# Rhizobium favelukesii sucC Succinate--CoA ligase

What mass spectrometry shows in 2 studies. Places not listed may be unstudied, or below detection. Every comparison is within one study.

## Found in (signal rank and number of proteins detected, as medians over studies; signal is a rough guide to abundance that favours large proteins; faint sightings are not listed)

• cultured cells  rank 120 of 3300 (1 study)

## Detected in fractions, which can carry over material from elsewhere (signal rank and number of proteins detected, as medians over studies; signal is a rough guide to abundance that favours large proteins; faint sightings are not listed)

• cultured cells, cytosol  rank 18 of 1800 (1 study)
• cultured cells, membranes  rank 55 of 2800 (1 study)
• cultured cells, culture medium  rank 150 of 1000 (1 study)